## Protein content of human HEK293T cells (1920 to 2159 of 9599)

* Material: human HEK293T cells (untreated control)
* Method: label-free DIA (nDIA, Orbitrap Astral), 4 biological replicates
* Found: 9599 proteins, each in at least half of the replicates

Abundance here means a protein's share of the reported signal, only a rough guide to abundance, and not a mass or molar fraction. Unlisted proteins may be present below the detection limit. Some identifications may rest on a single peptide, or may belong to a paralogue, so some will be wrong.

1920. Immunity-related GTPase family Q protein (IRGQ)	80 ppm
1921. Exportin-T (XPOT)	80 ppm
1922. Polypyrimidine tract-binding protein 2 (PTBP2)	80 ppm
1923. CUGBP Elav-like family member 1 (CELF1)	80 ppm
1924. Alanine--tRNA ligase, mitochondrial (AARS2)	80 ppm
1925. WD repeat-containing protein 18 (WDR18)	80 ppm
1926. RRP15-like protein (RRP15)	80 ppm
1927. Zinc finger RNA-binding protein (ZFR)	80 ppm
1928. Secretory carrier-associated membrane protein 2 (SCAMP2)	80 ppm
1929. Keratin, type I cytoskeletal 14 (KRT14)	80 ppm
1930. Dolichol-phosphate mannosyltransferase subunit 3 (DPM3)	80 ppm
1931. Phospholipid hydroperoxide glutathione peroxidase GPX4 (GPX4)	80 ppm
1932. Chronophin (PDXP)	80 ppm
1933. Protein lin-28 homolog B (LIN28B)	80 ppm
1934. Centromere/kinetochore protein zw10 homolog (ZW10)	80 ppm
1935. WD repeat-containing protein 36 (WDR36)	79 ppm
1936. Cytoplasmic aconitate hydratase (ACO1)	79 ppm
1937. CCR4-NOT transcription complex subunit 9 (CNOT9)	79 ppm
1938. Corrinoid adenosyltransferase MMAB (MMAB)	79 ppm
1939. Cell growth-regulating nucleolar protein (LYAR)	79 ppm
1940. Condensin complex subunit 1 (NCAPD2)	79 ppm
1941. N-acetylglucosamine-6-sulfatase (GNS)	79 ppm
1942. Ribonuclease P protein subunit p30 (RPP30)	79 ppm
1943. CD166 antigen (ALCAM)	79 ppm
1944. Complex I assembly factor ACAD9, mitochondrial (ACAD9)	79 ppm
1945. Sorting nexin-27 (SNX27)	79 ppm
1946. Polyglutamine-binding protein 1 (PQBP1)	79 ppm
1947. Exportin-7 (XPO7)	79 ppm
1948. Deoxycytidine kinase (DCK)	79 ppm
1949. RanBP2-like and GRIP domain-containing protein 4 (RGPD4)	79 ppm
1950. Fer-1-like protein 4 (FER1L4)	79 ppm
1951. Beta-hexosaminidase subunit alpha (HEXA)	79 ppm
1952. Multiple myeloma tumor-associated protein 2 (MMTAG2)	79 ppm
1953. GDP-L-fucose synthase (GFUS)	79 ppm
1954. Presequence protease, mitochondrial (PITRM1)	78 ppm
1955. Chromobox protein homolog 5 (CBX5)	78 ppm
1956. 60S ribosomal export protein NMD3 (NMD3)	78 ppm
1957. Peptidyl-prolyl cis-trans isomerase-like 3 (PPIL3)	78 ppm
1958. SPRY domain-containing protein 4 (SPRYD4)	78 ppm
1959. La-related protein 4 (LARP4)	78 ppm
1960. V-type proton ATPase 116 kDa subunit a 1 (ATP6V0A1)	78 ppm
1961. DNA polymerase delta subunit 2 (POLD2)	78 ppm
1962. DNA-directed RNA polymerase II subunit RPB7 (POLR2G)	78 ppm
1963. Transportin-3 (TNPO3)	78 ppm
1964. Nuclear pore glycoprotein p62 (NUP62)	78 ppm
1965. Dihydrofolate reductase (DHFR)	78 ppm
1966. Large ribosomal subunit protein uL3m (MRPL3)	78 ppm
1967. Nuclear pore complex protein Nup85 (NUP85)	78 ppm
1968. Sigma intracellular receptor 2 (TMEM97)	78 ppm
1969. NIF3-like protein 1 (NIF3L1)	77 ppm
1970. Peptidyl-prolyl cis-trans isomerase FKBP9 (FKBP9)	77 ppm
1971. Omega-amidase NIT2 (NIT2)	77 ppm
1972. Glutathione S-transferase 3, mitochondrial (MGST3)	77 ppm
1973. Double-strand break repair protein MRE11 (MRE11)	77 ppm
1974. Isovaleryl-CoA dehydrogenase, mitochondrial (IVD)	77 ppm
1975. Proteasome assembly chaperone 2 (PSMG2)	77 ppm
1976. DBH-like monooxygenase protein 1 (MOXD1)	77 ppm
1977. NADH dehydrogenase [ubiquinone] 1 alpha subcomplex subunit 6 (NDUFA6)	77 ppm
1978. Kinesin heavy chain isoform 5C (KIF5C)	77 ppm
1979. 182 kDa tankyrase-1-binding protein (TNKS1BP1)	77 ppm
1980. Annexin A1 (ANXA1)	77 ppm
1981. Large ribosomal subunit protein mL40 (MRPL40)	77 ppm
1982. Small ribosomal subunit protein mS31 (MRPS31)	77 ppm
1983. Small ribosomal subunit protein mS35 (MRPS35)	77 ppm
1984. DNA ligase 1 (LIG1)	77 ppm
1985. Vacuolar ATPase assembly integral membrane protein VMA21 (VMA21)	77 ppm
1986. Large ribosomal subunit protein mL43 (MRPL43)	77 ppm
1987. Threonine--tRNA ligase, mitochondrial (TARS2)	77 ppm
1988. Inhibitor of nuclear factor kappa-B kinase-interacting protein (IKBIP)	77 ppm
1989. Regulator of microtubule dynamics protein 1 (RMDN1)	77 ppm
1990. Glycogen [starch] synthase, muscle (GYS1)	77 ppm
1991. AP-3 complex subunit sigma-1 (AP3S1)	77 ppm
1992. Thioredoxin-related transmembrane protein 2 (TMX2)	77 ppm
1993. Retinoid-inducible serine carboxypeptidase (SCPEP1)	77 ppm
1994. YLP motif-containing protein 1 (YLPM1)	77 ppm
1995. Geranylgeranyl transferase type-2 subunit beta (RABGGTB)	77 ppm
1996. Oxysterol-binding protein-related protein 9 (OSBPL9)	76 ppm
1997. Actin-related protein 3B (ACTR3B)	76 ppm
1998. Vesicle transport protein SEC20 (BNIP1)	76 ppm
1999. Splicing factor 3B subunit 4 (SF3B4)	76 ppm
2000. Ribonuclease H2 subunit A (RNASEH2A)	76 ppm
2001. THO complex subunit 3 (THOC3)	76 ppm
2002. Tetratricopeptide repeat protein 9C (TTC9C)	76 ppm
2003. Multifunctional procollagen lysine hydroxylase and glycosyltransferase LH3 (PLOD3)	76 ppm
2004. Nuclear pore complex protein Nup88 (NUP88)	76 ppm
2005. Negative elongation factor C/D (NELFCD)	76 ppm
2006. Pre-mRNA-splicing factor SPF27 (BCAS2)	76 ppm
2007. UDP-glucose:glycoprotein glucosyltransferase 1 (UGGT1)	76 ppm
2008. Hydroxysteroid dehydrogenase-like protein 2 (HSDL2)	76 ppm
2009. NADP-dependent malic enzyme (ME1)	76 ppm
2010. Adenylate kinase 4, mitochondrial (AK4)	76 ppm
2011. Cytokine-like nuclear factor N-PAC (GLYR1)	76 ppm
2012. Rho family-interacting cell polarization regulator 2 (RIPOR2)	76 ppm
2013. Tumor susceptibility gene 101 protein (TSG101)	76 ppm
2014. Protein ELYS (AHCTF1)	76 ppm
2015. Integrin-linked kinase-associated serine/threonine phosphatase 2C (ILKAP)	76 ppm
2016. Importin subunit alpha-6 (KPNA5)	76 ppm
2017. Tripeptidyl-peptidase 2 (TPP2)	76 ppm
2018. ADP-ribosylation factor GTPase-activating protein 1 (ARFGAP1)	75 ppm
2019. Small ribosomal subunit protein bS16m (MRPS16)	75 ppm
2020. Helicase MOV-10 (MOV10)	75 ppm
2021. Protein phosphatase 1F (PPM1F)	75 ppm
2022. DCN1-like protein 5 (DCUN1D5)	75 ppm
2023. Four and a half LIM domains protein 1 (FHL1)	75 ppm
2024. RNA helicase aquarius (AQR)	75 ppm
2025. Fumarylacetoacetase (FAH)	75 ppm
2026. RNA 3'-terminal phosphate cyclase (RTCA)	75 ppm
2027. Protein transport protein Sec24D (SEC24D)	75 ppm
2028. SWI/SNF-related matrix-associated actin-dependent regulator of chromatin subfamily B member 1 (SMARCB1)	75 ppm
2029. DNA polymerase epsilon subunit 3 (POLE3)	75 ppm
2030. Endophilin-A2 (SH3GL1)	75 ppm
2031. Transcriptional repressor p66-beta (GATAD2B)	75 ppm
2032. Exosome complex component RRP43 (EXOSC8)	74 ppm
2033. PRA1 family protein 3 (ARL6IP5)	74 ppm
2034. Serine/threonine-protein phosphatase 2A 56 kDa regulatory subunit delta isoform (PPP2R5D)	74 ppm
2035. GSK3B-interacting protein (GSKIP)	74 ppm
2036. G-patch domain and KOW motifs-containing protein (GPKOW)	74 ppm
2037. Protein PRRC1 (PRRC1)	74 ppm
2038. PDZ domain-containing protein GIPC1 (GIPC1)	74 ppm
2039. GRB10-interacting GYF protein 2 (GIGYF2)	74 ppm
2040. Zinc finger CCCH domain-containing protein 14 (ZC3H14)	74 ppm
2041. Mitochondrial inner membrane protein OXA1L (OXA1L)	74 ppm
2042. Charged multivesicular body protein 4a (CHMP4A)	74 ppm
2043. Protein phosphatase 1 regulatory subunit 14B (PPP1R14B)	74 ppm
2044. RNA polymerase II-associated factor 1 homolog (PAF1)	74 ppm
2045. Prolyl endopeptidase (PREP)	74 ppm
2046. Sepiapterin reductase (SPR)	74 ppm
2047. Ras-related protein Rab-3D (RAB3D)	74 ppm
2048. Cytosolic 10-formyltetrahydrofolate dehydrogenase (ALDH1L1)	74 ppm
2049. Sorting nexin-9 (SNX9)	74 ppm
2050. RNA polymerase II-associated protein 3 (RPAP3)	73 ppm
2051. GTP:AMP phosphotransferase AK3, mitochondrial (AK3)	73 ppm
2052. Calpastatin (CAST)	73 ppm
2053. Ankyrin repeat domain-containing protein 17 (ANKRD17)	73 ppm
2054. Cyclin-dependent kinase 12 (CDK12)	73 ppm
2055. Polypeptide N-acetylgalactosaminyltransferase 2 (GALNT2)	73 ppm
2056. Zinc finger protein 638 (ZNF638)	73 ppm
2057. Selenoprotein F (SELENOF)	73 ppm
2058. Chromosome alignment-maintaining phosphoprotein 1 (CHAMP1)	73 ppm
2059. Small ribosomal subunit protein mS25 (MRPS25)	73 ppm
2060. Lymphoid-specific helicase (HELLS)	73 ppm
2061. Inactive tyrosine-protein kinase 7 (PTK7)	73 ppm
2062. Tubulin-specific chaperone D (TBCD)	73 ppm
2063. Keratin, type I cytoskeletal 18 (KRT18)	73 ppm
2064. RNA polymerase-associated protein LEO1 (LEO1)	73 ppm
2065. Rho-related GTP-binding protein RhoG (RHOG)	73 ppm
2066. Sister chromatid cohesion protein PDS5 homolog A (PDS5A)	73 ppm
2067. Opioid growth factor receptor (OGFR)	73 ppm
2068. Hepatocyte nuclear factor 6 (ONECUT1)	73 ppm
2069. DNA-directed RNA polymerase II subunit RPB3 (POLR2C)	73 ppm
2070. Nucleolar protein 14 (NOP14)	73 ppm
2071. E3 ubiquitin-protein ligase BRE1B (RNF40)	73 ppm
2072. Small ribosomal subunit protein bS6m (MRPS6)	73 ppm
2073. Thymocyte nuclear protein 1 (THYN1)	73 ppm
2074. Deoxyribonuclease-2-alpha (DNASE2)	72 ppm
2075. Rab3 GTPase-activating protein non-catalytic subunit (RAB3GAP2)	72 ppm
2076. Mini-chromosome maintenance complex-binding protein (MCMBP)	72 ppm
2077. Growth hormone-inducible transmembrane protein (GHITM)	72 ppm
2078. Ras-related protein Rab-6D (RAB6D)	72 ppm
2079. Palladin (PALLD)	72 ppm
2080. HBS1-like protein (HBS1L)	72 ppm
2081. Rho guanine nucleotide exchange factor 2 (ARHGEF2)	72 ppm
2082. Early endosome antigen 1 (EEA1)	72 ppm
2083. Serpin B6 (SERPINB6)	72 ppm
2084. Proteasome adapter and scaffold protein ECM29 (ECPAS)	72 ppm
2085. Coiled-coil domain-containing protein 12 (CCDC12)	72 ppm
2086. Developmentally-regulated GTP-binding protein 2 (DRG2)	72 ppm
2087. Cyclin-dependent kinase 16 (CDK16)	72 ppm
2088. Gamma-taxilin (TXLNG)	72 ppm
2089. Cysteine desulfurase (NFS1)	72 ppm
2090. GPN-loop GTPase 1 (GPN1)	72 ppm
2091. Oxidized purine nucleoside triphosphate hydrolase (NUDT1)	72 ppm
2092. RNA 3'-terminal phosphate cyclase-like protein (RCL1)	72 ppm
2093. Exosome complex component RRP42 (EXOSC7)	72 ppm
2094. Branched-chain-amino-acid aminotransferase, mitochondrial (BCAT2)	72 ppm
2095. Aflatoxin B1 aldehyde reductase member 4 (AKR7L)	72 ppm
2096. Protein FAM162A (FAM162A)	71 ppm
2097. Kynurenine--oxoglutarate transaminase 3 (KYAT3)	71 ppm
2098. Glutathione synthetase (GSS)	71 ppm
2099. ATP synthase mitochondrial F1 complex assembly factor 1 (ATPAF1)	71 ppm
2100. Phosphorylated adapter RNA export protein (PHAX)	71 ppm
2101. Structural maintenance of chromosomes flexible hinge domain-containing protein 1 (SMCHD1)	71 ppm
2102. NAD(P)H dehydrogenase [quinone] 1 (NQO1)	71 ppm
2103. Afadin (AFDN)	71 ppm
2104. Large ribosomal subunit protein uL13m (MRPL13)	71 ppm
2105. Glomulin (GLMN)	71 ppm
2106. Golgi to ER traffic protein 4 homolog (GET4)	71 ppm
2107. SAP30-binding protein (SAP30BP)	71 ppm
2108. Probable glutathione peroxidase 8 (GPX8)	71 ppm
2109. Transcription elongation factor SPT5 (SUPT5H)	71 ppm
2110. Osteoclast-stimulating factor 1 (OSTF1)	71 ppm
2111. Vesicle-associated membrane protein 7 (VAMP7)	71 ppm
2112. Unconventional myosin-Ic (MYO1C)	71 ppm
2113. YTH domain-containing family protein 3 (YTHDF3)	71 ppm
2114. NFU1 iron-sulfur cluster scaffold homolog, mitochondrial (NFU1)	71 ppm
2115. Protein mono-ADP-ribosyltransferase PARP14 (PARP14)	71 ppm
2116. CGG triplet repeat-binding protein 1 (CGGBP1)	71 ppm
2117. Mitochondrial import receptor subunit TOM5 homolog (TOMM5)	71 ppm
2118. TIP41-like protein (TIPRL)	71 ppm
2119. Uncharacterized protein C11orf98 (C11orf98)	71 ppm
2120. Unconventional myosin-Ib (MYO1B)	71 ppm
2121. COP9 signalosome complex subunit 7b (COPS7B)	71 ppm
2122. U3 small nucleolar RNA-associated protein NOL7 (NOL7)	70 ppm
2123. Carboxymethylenebutenolidase homolog (CMBL)	70 ppm
2124. Peptidyl-prolyl cis-trans isomerase G (PPIG)	70 ppm
2125. V-type proton ATPase subunit S1 (ATP6AP1)	70 ppm
2126. Transmembrane protein 126A (TMEM126A)	70 ppm
2127. Mitochondrial Rho GTPase 2 (RHOT2)	70 ppm
2128. Kinesin light chain 4 (KLC4)	70 ppm
2129. Gamma-aminobutyric acid receptor-associated protein-like 2 (GABARAPL2)	70 ppm
2130. Large ribosomal subunit protein mL66 (MRPS18A)	70 ppm
2131. Protein canopy homolog 3 (CNPY3)	70 ppm
2132. RNA-binding protein 15 (RBM15)	70 ppm
2133. EKC/KEOPS complex subunit TP53RK (TP53RK)	70 ppm
2134. NADH dehydrogenase [ubiquinone] 1 alpha subcomplex assembly factor 4 (NDUFAF4)	70 ppm
2135. Neuroplastin (NPTN)	70 ppm
2136. Guanine nucleotide-binding protein subunit alpha-11 (GNA11)	70 ppm
2137. Methylcrotonoyl-CoA carboxylase beta chain, mitochondrial (MCCC2)	70 ppm
2138. Nuclear RNA export factor 1 (NXF1)	70 ppm
2139. WASH complex subunit 5 (WASHC5)	70 ppm
2140. Replication protein A 32 kDa subunit (RPA2)	70 ppm
2141. Calcium/calmodulin-dependent protein kinase type II subunit delta (CAMK2D)	70 ppm
2142. Exosome complex component CSL4 (EXOSC1)	70 ppm
2143. Acetyl-CoA carboxylase 1 (ACACA)	70 ppm
2144. Protein XRP2 (RP2)	70 ppm
2145. DNA-directed RNA polymerase I subunit RPA34 (POLR1G)	69 ppm
2146. Quinone oxidoreductase PIG3 (TP53I3)	69 ppm
2147. Ubiquinol-cytochrome c reductase complex assembly factor 2 (UQCC2)	69 ppm
2148. NHL repeat-containing protein 2 (NHLRC2)	69 ppm
2149. Cyclin-dependent kinase 11B (CDK11B)	69 ppm
2150. Nuclear transcription factor Y subunit beta (NFYB)	69 ppm
2151. Metalloproteinase inhibitor 3 (TIMP3)	69 ppm
2152. Mitochondrial genome maintenance exonuclease 1 (MGME1)	69 ppm
2153. ATP-dependent DNA/RNA helicase DHX36 (DHX36)	69 ppm
2154. Golgi-specific brefeldin A-resistance guanine nucleotide exchange factor 1 (GBF1)	69 ppm
2155. Protein PET100 homolog, mitochondrial (PET100)	69 ppm
2156. Transducin-like enhancer protein 1 (TLE1)	69 ppm
2157. Homeobox protein Nkx-3.1 (NKX3-1)	69 ppm
2158. Guanine nucleotide-binding protein G(i) subunit alpha-2 (GNAI2)	69 ppm
2159. V-type proton ATPase subunit F (ATP6V1F)	69 ppm